Acyl-peptide hydrolase (SCO6488), Streptomyces coelicolor

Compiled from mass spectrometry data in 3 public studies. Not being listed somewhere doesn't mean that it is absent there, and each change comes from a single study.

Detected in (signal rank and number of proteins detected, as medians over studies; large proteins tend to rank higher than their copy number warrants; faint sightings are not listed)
• cultured cells | no. 650 of 2000 (3 studies, 420 to 1400)

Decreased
• Streptomyces coelicolor colonies grown on SFM agar; strain 8H1B vs wild type: 1.6-fold (n=3)
• Streptomyces coelicolor colonies grown on SFM agar; strain 9H1A vs wild type: 1.5-fold (n=3)